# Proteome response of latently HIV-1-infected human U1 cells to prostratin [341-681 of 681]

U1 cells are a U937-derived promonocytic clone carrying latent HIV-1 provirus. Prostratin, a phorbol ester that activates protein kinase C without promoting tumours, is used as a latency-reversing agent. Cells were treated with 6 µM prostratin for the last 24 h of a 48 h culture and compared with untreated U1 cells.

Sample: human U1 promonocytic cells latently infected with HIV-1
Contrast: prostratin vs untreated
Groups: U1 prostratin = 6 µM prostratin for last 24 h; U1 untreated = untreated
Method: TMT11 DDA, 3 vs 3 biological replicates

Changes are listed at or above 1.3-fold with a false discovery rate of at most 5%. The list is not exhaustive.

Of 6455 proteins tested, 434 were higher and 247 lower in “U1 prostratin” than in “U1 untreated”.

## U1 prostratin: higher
gene	protein name	fold change	same direction in
TRIM21	E3 ubiquitin-protein ligase TRIM21	1.6×	3/3
RPL26L1	Ribosomal protein uL24-like	1.6×	3/3
HPCAL1	Hippocalcin-like protein 1	1.6×	3/3
LACTB	Serine beta-lactamase-like protein LACTB, mitochondrial	1.6×	3/3
G6PD	Glucose-6-phosphate 1-dehydrogenase	1.6×	3/3
ARL15	ADP-ribosylation factor-like protein 15	1.6×	3/3
TMT1A	Thiol S-methyltransferase TMT1A	1.6×	3/3
PARP9	Protein mono-ADP-ribosyltransferase PARP9	1.6×	3/3
VASP	Vasodilator-stimulated phosphoprotein	1.6×	3/3
CLIP2	CAP-Gly domain-containing linker protein 2	1.6×	3/3
PRNP	Major prion protein	1.6×	3/3
RBL1	Retinoblastoma-like protein 1	1.6×	3/3
HS2ST1	Heparan sulfate 2-O-sulfotransferase 1	1.6×	3/3
TANK	TRAF family member-associated NF-kappa-B activator	1.6×	3/3
DBN1	Drebrin	1.6×	3/3
POMP	Proteasome maturation protein	1.6×	3/3
NUMB	Protein numb homolog	1.6×	3/3
SGTB	Small glutamine-rich tetratricopeptide repeat-containing protein beta	1.6×	3/3
UBE2R2	Ubiquitin-conjugating enzyme E2 R2	1.6×	3/3
SPPL2A	Signal peptide peptidase-like 2A	1.6×	3/3
NCEH1	Neutral cholesterol ester hydrolase 1	1.6×	3/3
PPARD	Peroxisome proliferator-activated receptor delta	1.6×	3/3
CHP1	Calcineurin B homologous protein 1	1.6×	3/3
RPL27	Large ribosomal subunit protein eL27	1.6×	3/3
TMEM87B	Transmembrane protein 87B	1.5×	3/3
YIF1B	Protein YIF1B	1.5×	3/3
BSDC1	BSD domain-containing protein 1	1.5×	3/3
LPP	Lipoma-preferred partner	1.5×	3/3
CMTM3	CKLF-like MARVEL transmembrane domain-containing protein 3	1.5×	2/2
LIG4	DNA ligase 4	1.5×	3/3
IFIT3	Interferon-induced protein with tetratricopeptide repeats 3	1.5×	3/3
PCM1	Pericentriolar material 1 protein	1.5×	3/3
SPECC1L	Cytospin-A	1.5×	2/2
CYLD	Ubiquitin carboxyl-terminal hydrolase CYLD	1.5×	3/3
CHMP5	Charged multivesicular body protein 5	1.5×	3/3
C18orf32	UPF0729 protein C18orf32	1.5×	2/2
TSPYL1	Testis-specific Y-encoded-like protein 1	1.5×	3/3
PACSIN2	Protein kinase C and casein kinase substrate in neurons protein 2	1.5×	3/3
SMG8	Nonsense-mediated mRNA decay factor SMG8	1.5×	3/3
PNPLA6	Patatin-like phospholipase domain-containing protein 6	1.5×	3/3
PSEN1	Presenilin-1	1.5×	3/3
CD69	Early activation antigen CD69	1.5×	3/3
TRIP12	E3 ubiquitin-protein ligase TRIP12	1.5×	3/3
ZFYVE16	Zinc finger FYVE domain-containing protein 16	1.5×	3/3
FAM111A	Serine protease FAM111A	1.5×	3/3
ZSWIM8	Zinc finger SWIM domain-containing protein 8	1.5×	3/3
RAP2B	Ras-related protein Rap-2b	1.5×	3/3
ZFAND6	AN1-type zinc finger protein 6	1.5×	3/3
NQO1	NAD(P)H dehydrogenase [quinone] 1	1.5×	3/3
JUNB	Transcription factor JunB	1.5×	3/3
EVI2B	Protein EVI2B	1.5×	3/3
NAP1L1	Nucleosome assembly protein 1-like 1	1.5×	3/3
GBA1	Lysosomal acid glucosylceramidase	1.5×	3/3
STK38L	Serine/threonine-protein kinase 38-like	1.5×	3/3
RPS6KA1	Ribosomal protein S6 kinase alpha-1	1.5×	3/3
WDFY4	WD repeat- and FYVE domain-containing protein 4	1.5×	3/3
EHD1	EH domain-containing protein 1	1.5×	3/3
CNK3/IPCEF1	CNK3/IPCEF1 fusion protein	1.5×	3/3
ECD	Protein ecdysoneless homolog	1.5×	3/3
TTN	Titin	1.5×	3/3
C2CD2L	Phospholipid transfer protein C2CD2L	1.5×	3/3
EIF1	Eukaryotic translation initiation factor 1	1.5×	3/3
S100A9	Protein S100-A9	1.5×	3/3
GCC2	GRIP and coiled-coil domain-containing protein 2	1.5×	3/3
PAIP2	Polyadenylate-binding protein-interacting protein 2	1.5×	3/3
FHOD1	FH1/FH2 domain-containing protein 1	1.5×	3/3
POR	NADPH--cytochrome P450 reductase	1.5×	3/3
HM13	Signal peptide peptidase	1.5×	3/3
LAMTOR3	Ragulator complex protein LAMTOR3	1.5×	2/2
TNFAIP3	Tumor necrosis factor alpha-induced protein 3	1.5×	2/2
OAS3	2'-5'-oligoadenylate synthase 3	1.5×	3/3
FMNL1	Formin-like protein 1	1.5×	3/3
NT5DC2	5'-nucleotidase domain-containing protein 2	1.4×	3/3
STK24	Serine/threonine-protein kinase 24	1.4×	3/3
ZMIZ1	Zinc finger MIZ domain-containing protein 1	1.4×	3/3
PARP14	Protein mono-ADP-ribosyltransferase PARP14	1.4×	3/3
RASAL3	RAS protein activator like-3	1.4×	3/3
BCL10	B-cell lymphoma/leukemia 10	1.4×	3/3
MOSPD2	Motile sperm domain-containing protein 2	1.4×	3/3
CTSS	Cathepsin S	1.4×	3/3
ARL6IP5	PRA1 family protein 3	1.4×	3/3
PKN3	Serine/threonine-protein kinase N3	1.4×	2/2
CMAS	N-acylneuraminate cytidylyltransferase	1.4×	3/3
CTSB	Cathepsin B	1.4×	3/3
SQSTM1	Sequestosome-1	1.4×	3/3
TRAF3IP3	TRAF3-interacting JNK-activating modulator	1.4×	3/3
STX7	Syntaxin-7	1.4×	3/3
NPTN	Neuroplastin	1.4×	3/3
ATP2A2	Sarcoplasmic/endoplasmic reticulum calcium ATPase 2	1.4×	3/3
METTL9	Protein-L-histidine N-pros-methyltransferase	1.4×	3/3
MEIOC	Meiosis-specific coiled-coil domain-containing protein MEIOC	1.4×	3/3
RP2	Protein XRP2	1.4×	3/3
RNF181	E3 ubiquitin-protein ligase RNF181	1.4×	3/3
ATP13A3	Polyamine-transporting ATPase 13A3	1.4×	3/3
TADA3	Transcriptional adapter 3	1.4×	3/3
PEA15	Astrocytic phosphoprotein PEA-15	1.4×	3/3
HMGCS1	Hydroxymethylglutaryl-CoA synthase, cytoplasmic	1.4×	3/3
FBXO38	F-box only protein 38	1.4×	3/3
TNS3	Tensin-3	1.4×	3/3
HDAC7	Histone deacetylase 7	1.4×	3/3
PTPN12	Tyrosine-protein phosphatase non-receptor type 12	1.4×	3/3
CDC123	Translation initiation factor eIF2 assembly protein	1.4×	3/3
ALG11	GDP-Man:Man(3)GlcNAc(2)-PP-Dol alpha-1,2-mannosyltransferase	1.4×	3/3
NAMPT	Nicotinamide phosphoribosyltransferase	1.4×	3/3
PLP2	Proteolipid protein 2	1.4×	3/3
ARAP1	Arf-GAP with Rho-GAP domain, ANK repeat and PH domain-containing protein 1	1.4×	3/3
SEC24A	Protein transport protein Sec24A	1.4×	3/3
IL16	Pro-interleukin-16	1.4×	3/3
HSD17B11	Estradiol 17-beta-dehydrogenase 11	1.4×	3/3
ETHE1	Persulfide dioxygenase ETHE1, mitochondrial	1.4×	3/3
DLGAP4	Disks large-associated protein 4	1.4×	3/3
TRIP10	Cdc42-interacting protein 4	1.4×	3/3
PI4K2A	Phosphatidylinositol 4-kinase type 2-alpha	1.4×	3/3
CASP4	Caspase-4	1.4×	3/3
HK3	Hexokinase-3	1.4×	3/3
REXO1	RNA exonuclease 1 homolog	1.4×	2/2
IQGAP1	Ras GTPase-activating-like protein IQGAP1	1.4×	3/3
VMP1	Vacuole membrane protein 1	1.4×	3/3
RAB22A	Ras-related protein Rab-22A	1.4×	3/3
ALAS1	5-aminolevulinate synthase, non-specific, mitochondrial	1.4×	2/2
TUBB4B	Tubulin beta-4B chain	1.4×	3/3
FOSL2	Fos-related antigen 2	1.4×	3/3
ARK2N	Protein ARK2N	1.4×	3/3
PEX13	Peroxisomal membrane protein PEX13	1.4×	2/2
RPS6KA3	Ribosomal protein S6 kinase alpha-3	1.4×	3/3
DPY19L1	Protein C-mannosyl-transferase DPY19L1	1.4×	3/3
PPP2R5A	Serine/threonine-protein phosphatase 2A 56 kDa regulatory subunit alpha isoform	1.4×	3/3
NR3C1	Glucocorticoid receptor	1.4×	3/3
CAPN2	Calpain-2 catalytic subunit	1.4×	3/3
MAP1S	Microtubule-associated protein 1S	1.4×	3/3
LGALS1	Galectin-1	1.4×	3/3
GSDMA	Gasdermin-A	1.4×	3/3
SPRY2	Protein sprouty homolog 2	1.4×	3/3
PFDN4	Prefoldin subunit 4	1.4×	3/3
PTPRJ	Receptor-type tyrosine-protein phosphatase eta	1.4×	3/3
NPC1	NPC intracellular cholesterol transporter 1	1.4×	3/3
PSMB5	Proteasome subunit beta type-5	1.4×	3/3
RAB6C	Ras-related protein Rab-6C	1.4×	3/3
CHMP4B	Charged multivesicular body protein 4b	1.4×	3/3
LRRC8A	Volume-regulated anion channel subunit LRRC8A	1.4×	3/3
SLCO4A1	Solute carrier organic anion transporter family member 4A1	1.4×	2/2
NAGK	N-acetyl-D-glucosamine kinase	1.4×	3/3
TUBB3	Tubulin beta-3 chain	1.4×	3/3
RABIF	Guanine nucleotide exchange factor MSS4	1.4×	3/3
ATP1B1	Sodium/potassium-transporting ATPase subunit beta-1	1.4×	3/3
CD58	Lymphocyte function-associated antigen 3	1.4×	3/3
MEF2C	Myocyte-specific enhancer factor 2C	1.4×	3/3
RAB8B	Ras-related protein Rab-8B	1.4×	3/3
FKBP15	FK506-binding protein 15	1.4×	3/3
GNA13	Guanine nucleotide-binding protein subunit alpha-13	1.4×	3/3
DNASE2	Deoxyribonuclease-2-alpha	1.4×	3/3
NFKB1	Nuclear factor NF-kappa-B p105 subunit	1.4×	3/3
VPS41	Vacuolar protein sorting-associated protein 41 homolog	1.4×	3/3
RTCA	RNA 3'-terminal phosphate cyclase	1.4×	3/3
MAP4K4	Mitogen-activated protein kinase kinase kinase kinase 4	1.4×	3/3
SPTLC1	Serine palmitoyltransferase 1	1.4×	3/3
LPIN1	Phosphatidate phosphatase LPIN1	1.4×	3/3
MAP3K2	Mitogen-activated protein kinase kinase kinase 2	1.4×	3/3
TMED5	Transmembrane emp24 domain-containing protein 5	1.4×	3/3
GDI1	Rab GDP dissociation inhibitor alpha	1.4×	3/3
MARK3	MAP/microtubule affinity-regulating kinase 3	1.4×	3/3
ASAP1	Arf-GAP with SH3 domain, ANK repeat and PH domain-containing protein 1	1.4×	3/3
CLIP1	CAP-Gly domain-containing linker protein 1	1.4×	3/3
TOR1A	Torsin-1A	1.4×	3/3
TSC22D2	TSC22 domain family protein 2	1.4×	3/3
SLC2A3	Solute carrier family 2, facilitated glucose transporter member 3	1.4×	3/3
UBXN6	UBX domain-containing protein 6	1.4×	3/3
RICTOR	Rapamycin-insensitive companion of mTOR	1.4×	3/3
PAG1	Phosphoprotein associated with glycosphingolipid-enriched microdomains 1	1.4×	3/3
UBE2B	Ubiquitin-conjugating enzyme E2 B	1.4×	3/3
HNMT	Histamine N-methyltransferase	1.4×	3/3
TMEM165	Putative divalent cation/proton antiporter TMEM165	1.4×	3/3
ELMO2	Engulfment and cell motility protein 2	1.4×	3/3
ATP6V0D1	V-type proton ATPase subunit d 1	1.4×	3/3
BACH1	Transcription regulator protein BACH1	1.4×	3/3
RAB18	Ras-related protein Rab-18	1.4×	3/3
TOR4A	Torsin-4A	1.4×	3/3
NFKBIE	NF-kappa-B inhibitor epsilon	1.4×	3/3
KPNA4	Importin subunit alpha-3	1.4×	3/3
ETS1	Protein C-ets-1	1.4×	3/3
KANK2	KN motif and ankyrin repeat domain-containing protein 2	1.4×	3/3
SERPINB8	Serpin B8	1.4×	3/3
XRCC1	DNA repair protein XRCC1	1.3×	3/3
RAB21	Ras-related protein Rab-21	1.3×	3/3
RXRA	Retinoic acid receptor RXR-alpha	1.3×	3/3
PLCB2	1-phosphatidylinositol 4,5-bisphosphate phosphodiesterase beta-2	1.3×	3/3
RETREG3	Reticulophagy regulator 3	1.3×	3/3
RER1	Protein RER1	1.3×	3/3
NRBF2	Nuclear receptor-binding factor 2	1.3×	3/3
MORC3	MORC family CW-type zinc finger protein 3	1.3×	3/3
CDYL2	Chromodomain Y-like protein 2	1.3×	3/3
GSK3B	Glycogen synthase kinase-3 beta	1.3×	3/3
STX3	Syntaxin-3	1.3×	3/3
CARD19	Caspase recruitment domain-containing protein 19	1.3×	3/3
CLIC1	Chloride intracellular channel protein 1	1.3×	3/3
ADD1	Alpha-adducin	1.3×	3/3
BCAP29	B-cell receptor-associated protein 29	1.3×	3/3
TPM4	Tropomyosin alpha-4 chain	1.3×	3/3
TBC1D7	TBC1 domain family member 7	1.3×	3/3
NECAP2	Adaptin ear-binding coat-associated protein 2	1.3×	3/3
CLK1	Dual specificity protein kinase CLK1	1.3×	3/3
PRKACB	cAMP-dependent protein kinase catalytic subunit beta	1.3×	3/3
RETSAT	All-trans-retinol 13,14-reductase	1.3×	3/3
CD53	Leukocyte surface antigen CD53	1.3×	3/3
YIPF5	Protein YIPF5	1.3×	3/3
MMGT1	ER membrane protein complex subunit 5	1.3×	3/3
ARHGAP26	Rho GTPase-activating protein 26	1.3×	3/3
BIN3	Bridging integrator 3	1.3×	3/3
SH3BP1	SH3 domain-binding protein 1	1.3×	3/3
WDR47	WD repeat-containing protein 47	1.3×	3/3
ROCK1	Rho-associated protein kinase 1	1.3×	3/3
ADAM17	Disintegrin and metalloproteinase domain-containing protein 17	1.3×	3/3
CHM	Rab proteins geranylgeranyltransferase component A 1	1.3×	3/3
CAP1	Adenylyl cyclase-associated protein 1	1.3×	3/3
PPP2CB	Serine/threonine-protein phosphatase 2A catalytic subunit beta isoform	1.3×	3/3
MTMR9	Myotubularin-related protein 9	1.3×	3/3
SIRPA	Tyrosine-protein phosphatase non-receptor type substrate 1	1.3×	3/3
FAM3C	Protein FAM3C	1.3×	3/3
KBTBD2	Kelch repeat and BTB domain-containing protein 2	1.3×	3/3
RCN2	Reticulocalbin-2	1.3×	3/3
TMF1	TATA element modulatory factor	1.3×	3/3
ABHD16A	Phosphatidylserine lipase ABHD16A	1.3×	3/3
PSAP	Prosaposin	1.3×	3/3
STAM2	Signal transducing adapter molecule 2	1.3×	3/3
CHPF2	Chondroitin sulfate glucuronyltransferase	1.3×	3/3
RPL28	Large ribosomal subunit protein eL28	1.3×	3/3
LNPK	Endoplasmic reticulum junction formation protein lunapark	1.3×	3/3
RAB7A	Ras-related protein Rab-7a	1.3×	3/3
TPT1	Translationally-controlled tumor protein	1.3×	3/3
WASHC2A	WASH complex subunit 2A	1.3×	3/3
NEU1	Sialidase-1	1.3×	3/3
PRKAR1A	cAMP-dependent protein kinase type I-alpha regulatory subunit	1.3×	3/3
ARL8A	ADP-ribosylation factor-like protein 8A	1.3×	3/3
S100A8	Protein S100-A8	1.3×	3/3
OSBPL8	Oxysterol-binding protein-related protein 8	1.3×	3/3
USO1	General vesicular transport factor p115	1.3×	3/3
YWHAZ	14-3-3 protein zeta/delta	1.3×	3/3
DNAH5	Dynein axonemal heavy chain 5	1.3×	3/3
TMX3	Protein disulfide-isomerase TMX3	1.3×	3/3
TRPM7	Transient receptor potential cation channel subfamily M member 7	1.3×	3/3
TAB2	TGF-beta-activated kinase 1 and MAP3K7-binding protein 2	1.3×	3/3
CENPE	Centromere-associated protein E	1.3×	3/3
SGPL1	Sphingosine-1-phosphate lyase 1	1.3×	3/3
RECQL	ATP-dependent DNA helicase Q1	1.3×	3/3
STIM2	Stromal interaction molecule 2	1.3×	3/3
MYL6	Myosin light polypeptide 6	1.3×	3/3
CKS1B	Cyclin-dependent kinases regulatory subunit 1	1.3×	3/3
FNDC3B	Fibronectin type III domain-containing protein 3B	1.3×	3/3
SPRYD7	SPRY domain-containing protein 7	1.3×	3/3
TWF2	Twinfilin-2	1.3×	3/3
CLEC3B	Tetranectin	1.3×	3/3
TRIO	Triple functional domain protein	1.3×	3/3
YIPF6	Protein YIPF6	1.3×	3/3
SULT1A1	Sulfotransferase 1A1	1.3×	3/3
MTHFS	5-formyltetrahydrofolate cyclo-ligase	1.3×	3/3
ZNF622	Cytoplasmic 60S subunit biogenesis factor ZNF622	1.3×	3/3
LCP1	Plastin-2	1.3×	3/3
PDLIM5	PDZ and LIM domain protein 5	1.3×	3/3
RAP1A	Ras-related protein Rap-1A	1.3×	3/3
TOR1B	Torsin-1B	1.3×	3/3
RAB31	Ras-related protein Rab-31	1.3×	3/3
PHF19	PHD finger protein 19	1.3×	2/2
NDE1	Nuclear distribution protein nudE homolog 1	1.3×	3/3
GLS	Glutaminase kidney isoform, mitochondrial	1.3×	3/3

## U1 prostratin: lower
gene	protein name	fold change	same direction in
STXBP5L	Syntaxin-binding protein 5-like	1.4×	3/3
GGA2	ADP-ribosylation factor-binding protein GGA2	1.4×	3/3
GTF3A	Transcription factor IIIA	1.4×	3/3
COPS8	COP9 signalosome complex subunit 8	1.4×	3/3
PPP1R9B	Neurabin-2	1.4×	3/3
PSMG4	Proteasome assembly chaperone 4	1.4×	3/3
PDSS1	All trans-polyprenyl-diphosphate synthase PDSS1	1.3×	3/3
PUS1	Pseudouridylate synthase 1 homolog	1.3×	3/3
BCL11A	BCL11 transcription factor A	1.3×	3/3
ZNF451	E3 SUMO-protein ligase ZNF451	1.3×	3/3
COA7	Cytochrome c oxidase assembly factor 7	1.3×	3/3
DEPTOR	DEP domain-containing mTOR-interacting protein	1.3×	3/3
GPATCH4	G patch domain-containing protein 4	1.3×	3/3
TESC	Calcineurin B homologous protein 3	1.3×	3/3
TRAF2	TNF receptor-associated factor 2	1.3×	3/3
HDDC3	Guanosine-3',5'-bis(diphosphate) 3'-pyrophosphohydrolase MESH1	1.3×	3/3
RNH1	Ribonuclease inhibitor	1.3×	3/3
NIFK	MKI67 FHA domain-interacting nucleolar phosphoprotein	1.3×	3/3
SRM	Spermidine synthase	1.3×	3/3
VDAC1	Non-selective voltage-gated ion channel VDAC1	1.3×	3/3
ACTL8	Actin-like protein 8	1.3×	3/3
DPP7	Dipeptidyl peptidase 2	1.3×	3/3
TACC3	Transforming acidic coiled-coil-containing protein 3	1.3×	3/3
IMPDH1	Inosine-5'-monophosphate dehydrogenase 1	1.3×	3/3
PCYT2	Ethanolamine-phosphate cytidylyltransferase	1.3×	3/3
FAM107B	Protein FAM107B	1.3×	3/3
RHOXF2B	Rhox homeobox family member 2B	1.3×	3/3
TRERF1	Transcriptional-regulating factor 1	1.3×	3/3
MYBL2	Myb-related protein B	1.3×	3/3
DPH2	2-(3-amino-3-carboxypropyl)histidine synthase subunit 2	1.3×	3/3
AK2	Adenylate kinase 2, mitochondrial	1.3×	3/3
UBQLN4	Ubiquilin-4	1.3×	3/3
COASY	Bifunctional coenzyme A synthase	1.3×	3/3
HGH1	Protein HGH1 homolog	1.3×	3/3
CCDC12	Coiled-coil domain-containing protein 12	1.3×	3/3
GAMT	Guanidinoacetate N-methyltransferase	1.3×	3/3
GON4L	GON-4-like protein	1.3×	3/3
RAD18	E3 ubiquitin-protein ligase RAD18	1.3×	3/3
MIS18A	Protein Mis18-alpha	1.3×	3/3
FLI1	Friend leukemia integration 1 transcription factor	1.3×	3/3
NUDT3	Diphosphoinositol polyphosphate phosphohydrolase 1	1.3×	3/3
KTI12	Protein KTI12 homolog	1.3×	3/3
MRPL3	Large ribosomal subunit protein uL3m	1.3×	3/3
CTH	Cystathionine gamma-lyase	1.3×	3/3
RASGRP2	RAS guanyl-releasing protein 2	1.3×	3/3
POLR1E	DNA-directed RNA polymerase I subunit RPA49	1.3×	3/3
GCHFR	GTP cyclohydrolase 1 feedback regulatory protein	1.3×	3/3
TNFAIP8	Tumor necrosis factor alpha-induced protein 8	1.3×	3/3
TRIM28	Transcription intermediary factor 1-beta	1.3×	3/3
REXO4	RNA exonuclease 4	1.3×	3/3
ZNRD2	Protein ZNRD2	1.3×	3/3
RRP36	Ribosomal RNA processing protein 36 homolog	1.3×	3/3
RGS22	Regulator of G-protein signaling 22	1.3×	2/2
RCCD1	RCC1 domain-containing protein 1	1.3×	3/3
NUDT16L1	Tudor-interacting repair regulator protein	1.3×	3/3
DHODH	Dihydroorotate dehydrogenase (quinone), mitochondrial	1.3×	3/3
RRP8	Ribosomal RNA-processing protein 8	1.3×	3/3
PRKCD	Protein kinase C delta type	1.3×	3/3
MRPS34	Small ribosomal subunit protein mS34	1.3×	3/3
ZBTB33	Transcriptional regulator Kaiso	1.3×	3/3
PGP	Glycerol-3-phosphate phosphatase	1.3×	3/3
NTMT1	N-terminal Xaa-Pro-Lys N-methyltransferase 1	1.3×	3/3
GTSF1	Gametocyte-specific factor 1	1.3×	3/3
CENPH	Centromere protein H	1.3×	3/3
ALKBH5	RNA demethylase ALKBH5	1.3×	3/3
PTMA	Prothymosin alpha	1.3×	3/3
TAOK2	Serine/threonine-protein kinase TAO2	1.3×	3/3
TWNK	Twinkle mtDNA helicase	1.3×	3/3
ARRDC1	Arrestin domain-containing protein 1	1.3×	3/3
TAX1BP1	Tax1-binding protein 1	1.3×	3/3
GNL3	Guanine nucleotide-binding protein-like 3	1.3×	3/3
PUS7	Pseudouridylate synthase 7 homolog	1.3×	3/3
RPAIN	RPA-interacting protein	1.3×	3/3
IMPDH2	Inosine-5'-monophosphate dehydrogenase 2	1.3×	3/3
PEBP1	Phosphatidylethanolamine-binding protein 1	1.3×	3/3
NOL7	U3 small nucleolar RNA-associated protein NOL7	1.3×	3/3
DNAAF5	Dynein axonemal assembly factor 5	1.3×	3/3